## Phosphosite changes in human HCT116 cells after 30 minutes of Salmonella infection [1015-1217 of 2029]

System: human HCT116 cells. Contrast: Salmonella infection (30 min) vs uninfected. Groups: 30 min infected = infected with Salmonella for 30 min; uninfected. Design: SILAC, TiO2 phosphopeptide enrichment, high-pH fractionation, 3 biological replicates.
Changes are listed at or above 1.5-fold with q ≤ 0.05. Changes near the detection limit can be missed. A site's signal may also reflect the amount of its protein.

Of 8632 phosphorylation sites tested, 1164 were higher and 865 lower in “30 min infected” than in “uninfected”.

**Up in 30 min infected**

| gene | residue | accession | factor | replicates agreeing | q |
| --- | --- | --- | --- | --- | --- |
| PI4K2A | S9 | Q9BTU6 | 2.2x | 2/2 | 0.01 |
| IRS1 | S1100 | P35568 | 2.2x | 3/3 | 0.005 |
| SQSTM1 | S361 | Q13501 | 2.2x | 2/2 | 0.01 |
| ARHGEF2 | S645 | Q92974 | 2.2x | 3/3 | 0.003 |
| SRSF11 | S207 | Q05519 | 2.2x | 3/3 | 0.004 |
| TMSB10 | S12 | P63313 | 2.2x | 2/2 | 0.02 |
| HOXC9 | S159 | P31274 | 2.2x | 2/2 | 0.01 |
| RINL | S218 | Q6ZS11 | 2.2x | 3/3 | 0.004 |
| NEK9 | S331 | Q8TD19 | 2.2x | 2/2 | 0.02 |
| CCDC92 | S211 | Q53HC0 | 2.2x | 2/2 | 0.01 |
| SZRD1 | S107 | Q7Z422 | 2.2x | 3/3 | 0.005 |
| SAFB2 | S513 | Q14151 | 2.2x | 3/3 | 0.005 |
| MICAL3 | S1371 | Q7RTP6 | 2.2x | 3/3 | 0.004 |
| ADRM1 | S405 | Q16186 | 2.2x | 2/2 | 0.03 |
| NFATC3 | S269 | Q12968 | 2.2x | 2/2 | 0.01 |
| CARMIL1 | S1288 | Q5VZK9 | 2.2x | 2/2 | 0.01 |
| KDF1 | S160 | Q8NAX2 | 2.2x | 3/3 | 0.003 |
| CEP131 | S47 | Q9UPN4 | 2.2x | 3/3 | 0.005 |
| STK10 | S20 | O94804 | 2.2x | 3/3 | 0.005 |
| TMEM55A | T22 | E5RJC2 | 2.2x | 2/2 | 0.03 |
| EIF4ENIF1 | S513 | Q9NRA8 | 2.2x | 2/2 | 0.01 |
| CHAMP1 | T152 | Q96JM3 | 2.2x | 3/3 | 0.02 |
| MRTFB | S225 | Q9ULH7 | 2.2x | 3/3 | 0.04 |
| ITGB4 | S1483 | P16144 | 2.2x | 3/3 | 0.004 |
| MPZL1 | Y241 | O95297 | 2.2x | 2/2 | 0.01 |
| ITPRID2 | S668 | P28290 | 2.2x | 3/3 | 0.008 |
| RBSN | S548 | Q9H1K0 | 2.2x | 3/3 | 0.003 |
| CDK17 | S9 | Q00537 | 2.2x | 2/2 | 0.01 |
| RACGAP1 | S203 | Q9H0H5 | 2.2x | 3/3 | 0.01 |
| SMARCD2 | T217 | Q92925 | 2.2x | 3/3 | 0.008 |
| ATR | S435 | Q13535 | 2.2x | 3/3 | 0.004 |
| RIC1 | S1017 | Q4ADV7 | 2.2x | 3/3 | 0.004 |
| EEPD1 | S25 | Q7L9B9 | 2.2x | 2/2 | 0.01 |
| EEPD1 | S31 | Q7L9B9 | 2.2x | 2/2 | 0.01 |
| TP53BP1 | S395 | Q12888 | 2.2x | 3/3 | 0.004 |
| UCK1 | T251 | Q9HA47 | 2.2x | 2/2 | 0.01 |
| CAMSAP1 | S1232 | Q5T5Y3 | 2.2x | 2/2 | 0.02 |
| PSMA5 | S56 | P28066 | 2.2x | 3/3 | 0.008 |
| UHRF1BP1L | S585 | A0A0C4DGH6 | 2.2x | 2/2 | 0.01 |
| TBC1D10B | S707 | Q4KMP7 | 2.2x | 2/2 | 0.01 |
| SIN3A | S10 | Q96ST3 | 2.2x | 3/3 | 0.003 |
| ERBIN | S1133 | Q96RT1 | 2.2x | 2/2 | 0.01 |
| PALM | S152 | O75781 | 2.2x | 2/2 | 0.01 |
| XRCC1 | S266 | P18887 | 2.2x | 3/3 | 0.02 |
| BCL2L13 | S426 | Q9BXK5 | 2.2x | 3/3 | 0.004 |
| DOT1L | S1349 | Q8TEK3 | 2.1x | 2/2 | 0.02 |
| ANLN | S792 | Q9NQW6 | 2.1x | 3/3 | 0.005 |
| ARHGEF16 | S9 | Q5VV41 | 2.1x | 2/2 | 0.02 |
| YBX1 | S209 | P67809 | 2.1x | 2/2 | 0.02 |
| HCFC1 | S598 | P51610 | 2.1x | 3/3 | 0.004 |
| PCM1 | S93 | Q15154 | 2.1x | 3/3 | 0.004 |
| BCL9L | S118 | Q86UU0 | 2.1x | 3/3 | 0.004 |
| PAK2 | S192 | Q13177 | 2.1x | 2/2 | 0.01 |
| PRKD2 | T199 | Q9BZL6 | 2.1x | 3/3 | 0.007 |
| TJAP1 | S491 | Q5JTD0 | 2.1x | 3/3 | 0.004 |
| KDM2A | S718 | Q9Y2K7 | 2.1x | 2/2 | 0.01 |
| CPSF1 | S766 | Q10570 | 2.1x | 2/2 | 0.01 |
| GPATCH2 | S129 | Q9NW75 | 2.1x | 3/3 | 0.01 |
| TBC1D5 | S570 | Q92609 | 2.1x | 3/3 | 0.005 |
| DOP1B | S610 | Q9Y3R5 | 2.1x | 3/3 | 0.02 |
| EIF4G1 | S1209 | Q04637 | 2.1x | 3/3 | 0.008 |
| ARHGEF35 | S445 | A5YM69 | 2.1x | 3/3 | 0.02 |
| GNL1 | S68 | P36915 | 2.1x | 3/3 | 0.004 |
| PPP1R12A | S299 | O14974 | 2.1x | 3/3 | 0.005 |
| RAPGEF6 | S644 | Q8TEU7 | 2.1x | 2/2 | 0.02 |
| RBL1 | S749 | P28749 | 2.1x | 3/3 | 0.009 |
| INPP5F | S907 | Q9Y2H2 | 2.1x | 3/3 | 0.004 |
| ZC3H11A | S761 | O75152 | 2.1x | 3/3 | 0.007 |
| TCF25 | S602 | Q9BQ70 | 2.1x | 3/3 | 0.004 |
| MAP4K5 | S335 | Q9Y4K4 | 2.1x | 3/3 | 0.01 |
| TRIM28 | S489 | Q13263 | 2.1x | 3/3 | 0.02 |
| SSH2 | S784 | Q76I76 | 2.1x | 3/3 | 0.005 |
| CDR2L | S318 | Q86X02 | 2.1x | 2/2 | 0.01 |
| KIAA1217 | S1806 | Q5T5P2 | 2.1x | 2/2 | 0.01 |
| BCL9L | S116 | Q86UU0 | 2.1x | 3/3 | 0.005 |
| CTNND1 | Y865 | O60716 | 2.1x | 2/2 | 0.01 |
| MDC1 | S1775 | Q14676 | 2.1x | 3/3 | 0.004 |
| CTNND1 | S346 | O60716 | 2.1x | 3/3 | 0.008 |
| ATF7 | S97 | P17544 | 2.1x | 3/3 | 0.004 |
| SRRM2 | S1975 | Q9UQ35 | 2.1x | 3/3 | 0.004 |
| DOCK7 | S888 | Q96N67 | 2.1x | 3/3 | 0.004 |
| STMN1 | S46 | P16949 | 2.1x | 3/3 | 0.005 |
| PFKFB3 | S467 | Q16875 | 2.1x | 2/2 | 0.02 |
| WDR62 | S1144 | O43379 | 2.1x | 2/2 | 0.01 |
| HNRNPD | S80 | Q14103 | 2.1x | 2/2 | 0.04 |
| ARID1A | S382 | O14497 | 2.1x | 2/2 | 0.01 |
| SLAIN2 | S87 | Q9P270 | 2.1x | 2/2 | 0.03 |
| EIF3J | T109 | O75822 | 2.1x | 3/3 | 0.004 |
| TACC3 | S71 | Q9Y6A5 | 2.1x | 3/3 | 0.004 |
| ESYT2 | S738 | A0FGR8 | 2.1x | 3/3 | 0.004 |
| TRMT1 | S120 | Q9NXH9 | 2.1x | 2/2 | 0.02 |
| LAD1 | S121 | O00515 | 2.1x | 2/2 | 0.01 |
| PARD6A | S345 | Q9NPB6 | 2.1x | 3/3 | 0.004 |
| CTNND1 | S861 | O60716 | 2.1x | 3/3 | 0.005 |
| IER3 | S31 | P46695 | 2.1x | 3/3 | 0.005 |
| DENND5A | S193 | Q6IQ26 | 2x | 2/2 | 0.02 |
| FAM171A1 | S824 | Q5VUB5 | 2x | 2/2 | 0.01 |
| FNBP1L | S295 | Q5T0N5 | 2x | 3/3 | 0.004 |
| PARP12 | S263 | Q9H0J9 | 2x | 2/2 | 0.01 |
| C1orf198 | S289 | Q9H425 | 2x | 3/3 | 0.005 |
| PLIN3 | S130 | O60664 | 2x | 3/3 | 0.01 |
| ARHGAP29 | S1019 | Q52LW3 | 2x | 3/3 | 0.02 |

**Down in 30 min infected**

| gene | residue | protein id | factor | replicates agreeing | q |
| --- | --- | --- | --- | --- | --- |
| SORBS3 | T529 | O60504 | 1.9x | 2/2 | 0.04 |
| BAIAP2 | T340 | Q9UQB8 | 1.9x | 3/3 | 0.01 |
| PPFIBP1 | S794 | Q86W92 | 1.9x | 3/3 | 0.03 |
| PARVA | S4 | Q9NVD7 | 1.9x | 2/2 | 0.04 |
| PARVA | S8 | Q9NVD7 | 1.9x | 2/2 | 0.04 |
| ITGB4 | S1494 | P16144 | 1.9x | 3/3 | 0.02 |
| ITGB4 | T1496 | P16144 | 1.9x | 3/3 | 0.04 |
| KIF11 | S1033 | P52732 | 1.9x | 2/2 | 0.04 |
| DLG1 | S575 | Q12959 | 1.9x | 3/3 | 0.01 |
| PRRC2C | T2673 | Q9Y520 | 1.9x | 2/2 | 0.03 |
| ITGB4 | T1512 | P16144 | 1.9x | 2/2 | 0.04 |
| HNRNPA2B1 | T4 | P22626 | 1.9x | 2/2 | 0.03 |
| ARHGEF16 | S174 | Q5VV41 | 1.9x | 3/3 | 0.01 |
| GAS2L3 | S570 | Q86XJ1 | 1.9x | 2/2 | 0.03 |
| CDT1 | T29 | Q9H211 | 1.9x | 2/2 | 0.03 |
| SRRM1 | T406 | Q8IYB3 | 1.9x | 3/3 | 0.04 |
| SRRM2 | S1443 | Q9UQ35 | 1.9x | 2/2 | 0.03 |
| ZNF800 | S336 | Q2TB10 | 1.9x | 2/2 | 0.03 |
| UBAP2L | S608 | Q14157 | 1.9x | 2/2 | 0.03 |
| SRRM2 | S346 | Q9UQ35 | 1.9x | 3/3 | 0.02 |
| NAV3 | S1186 | Q8IVL0 | 1.9x | 2/2 | 0.03 |
| WEE1 | S139 | P30291 | 1.9x | 3/3 | 0.03 |
| MAP4 | T571 | P27816 | 1.9x | 3/3 | 0.02 |
| PAICS | S27 | P22234 | 1.9x | 3/3 | 0.02 |
| LEMD2 | S134 | Q8NC56 | 1.9x | 2/2 | 0.03 |
| WWTR1 | S105 | Q9GZV5 | 1.9x | 3/3 | 0.01 |
| SH3KBP1 | T254 | Q96B97 | 1.9x | 2/2 | 0.03 |
| PCM1 | S69 | Q15154 | 1.9x | 2/2 | 0.03 |
| MAP3K11 | S524 | Q16584 | 1.9x | 3/3 | 0.02 |
| MASTL | S453 | Q96GX5 | 1.9x | 2/2 | 0.03 |
| AHNAK | S5400 | Q09666 | 1.9x | 3/3 | 0.02 |
| CCNL1 | S342 | Q9UK58 | 1.9x | 3/3 | 0.02 |
| GAL | S116 | P22466 | 1.9x | 3/3 | 0.01 |
| REPS1 | T478 | Q96D71 | 1.9x | 2/2 | 0.04 |
| NAV1 | S760 | Q8NEY1 | 1.9x | 3/3 | 0.02 |
| PDLIM1 | S130 | O00151 | 1.9x | 2/2 | 0.03 |
| MCC | S294 | P23508 | 1.9x | 2/2 | 0.03 |
| ZNF638 | S1401 | Q14966 | 1.9x | 3/3 | 0.01 |
| NDC1 | S474 | Q9BTX1 | 1.9x | 2/2 | 0.03 |
| BRSK2 | S489 | Q8IWQ3 | 1.8x | 3/3 | 0.01 |
| PPP1R13L | T308 | Q8WUF5 | 1.8x | 2/2 | 0.04 |
| KPNA6 | S6 | O60684 | 1.8x | 3/3 | 0.01 |
| KANSL3 | S632 | Q9P2N6 | 1.8x | 2/2 | 0.04 |
| CRYBG2 | S154 | Q8N1P7 | 1.8x | 2/2 | 0.05 |
| PDCD11 | S926 | Q14690 | 1.8x | 2/2 | 0.03 |
| MAP4 | S696 | P27816 | 1.8x | 3/3 | 0.02 |
| TPX2 | T369 | Q9ULW0 | 1.8x | 3/3 | 0.02 |
| IRS2 | S3 | Q9Y4H2 | 1.8x | 2/2 | 0.03 |
| MACO1 | S305 | Q8N5G2 | 1.8x | 2/2 | 0.04 |
| MIEF1 | S55 | B0QY95 | 1.8x | 2/2 | 0.04 |
| LIG3 | S242 | P49916 | 1.8x | 3/3 | 0.03 |
| IRS1 | S766 | P35568 | 1.8x | 2/2 | 0.04 |
| PARD3 | S201 | Q8TEW0 | 1.8x | 2/2 | 0.04 |
| MAP4 | S941 | P27816 | 1.8x | 3/3 | 0.01 |
| TP53BP1 | S1678 | Q12888 | 1.8x | 3/3 | 0.02 |
| LENG8 | S351 | Q96PV6 | 1.8x | 3/3 | 0.04 |
| ELK3 | S396 | P41970 | 1.8x | 3/3 | 0.04 |
| PBK | T9 | Q96KB5 | 1.8x | 2/2 | 0.03 |
| SEPTIN9 | S82 | Q9UHD8 | 1.8x | 2/2 | 0.04 |
| ESYT2 | S691 | A0FGR8 | 1.8x | 2/2 | 0.04 |
| LYSMD2 | S24 | Q8IV50 | 1.8x | 3/3 | 0.04 |
| FIP1L1 | S259 | Q6UN15 | 1.8x | 2/2 | 0.03 |
| CCNL1 | S338 | Q9UK58 | 1.8x | 3/3 | 0.05 |
| NIFK | S230 | Q9BYG3 | 1.8x | 2/2 | 0.04 |
| SLTM | S1014 | Q9NWH9 | 1.8x | 3/3 | 0.01 |
| CARHSP1 | S41 | Q9Y2V2 | 1.8x | 3/3 | 0.02 |
| NCOR2 | S956 | Q9Y618 | 1.8x | 3/3 | 0.02 |
| GAS2L1 | S394 | Q99501 | 1.8x | 2/2 | 0.05 |
| EIF4G2 | T508 | P78344 | 1.8x | 3/3 | 0.02 |
| SMC4 | S22 | Q9NTJ3 | 1.8x | 3/3 | 0.04 |
| IRF2BP2 | S457 | Q7Z5L9 | 1.8x | 3/3 | 0.02 |
| TPX2 | S738 | Q9ULW0 | 1.8x | 3/3 | 0.02 |
| PPP1R13L | S113 | Q8WUF5 | 1.8x | 3/3 | 0.02 |
| CC2D1A | T120 | Q6P1N0 | 1.8x | 2/2 | 0.04 |
| SETDB1 | S1066 | Q15047 | 1.8x | 2/2 | 0.04 |
| IRF2BP2 | S175 | Q7Z5L9 | 1.8x | 3/3 | 0.02 |
| NHERF1 | T293 | O14745 | 1.8x | 2/2 | 0.04 |
| LIN54 | T280 | Q6MZP7 | 1.8x | 2/2 | 0.04 |
| AKAP12 | S780 | Q02952 | 1.8x | 3/3 | 0.02 |
| TEX2 | S732 | Q8IWB9 | 1.8x | 2/2 | 0.04 |
| NR2C2 | S19 | P49116 | 1.8x | 2/2 | 0.04 |
| ASPM | S605 | Q8IZT6 | 1.8x | 3/3 | 0.01 |
| UBXN7 | S288 | O94888 | 1.8x | 3/3 | 0.02 |
| AHNAK | S5830 | Q09666 | 1.8x | 3/3 | 0.01 |
| CHD4 | T1553 | Q14839 | 1.8x | 2/2 | 0.04 |
| ITPRID2 | T1140 | P28290 | 1.8x | 3/3 | 0.02 |
| SSBP3 | S347 | Q9BWW4 | 1.8x | 2/2 | 0.04 |
| KIF23 | T450 | Q02241 | 1.8x | 2/2 | 0.05 |
| CLSPN | S1289 | Q9HAW4 | 1.8x | 3/3 | 0.02 |
| SRRM2 | S398 | Q9UQ35 | 1.8x | 3/3 | 0.04 |
| MACROH2A1 | T129 | O75367 | 1.8x | 2/2 | 0.04 |
| TFPT | S180 | P0C1Z6 | 1.8x | 3/3 | 0.04 |
| FOSL2 | S200 | P15408 | 1.8x | 2/2 | 0.04 |
| SHTN1 | S534 | A0MZ66 | 1.8x | 2/2 | 0.04 |
| OBI1 | S719 | Q5W0B1 | 1.8x | 3/3 | 0.02 |
| NHSL1 | S328 | Q5SYE7 | 1.8x | 2/2 | 0.04 |
| LRWD1 | S243 | Q9UFC0 | 1.8x | 3/3 | 0.03 |
| FAM11A | S155 | B3KY49 | 1.8x | 3/3 | 0.02 |
| MAP3K20 | S727 | Q9NYL2 | 1.8x | 2/2 | 0.04 |
| TCF7L2 | S179 | Q9NQB0 | 1.8x | 3/3 | 0.02 |
| PYGO2 | T302 | Q9BRQ0 | 1.8x | 3/3 | 0.02 |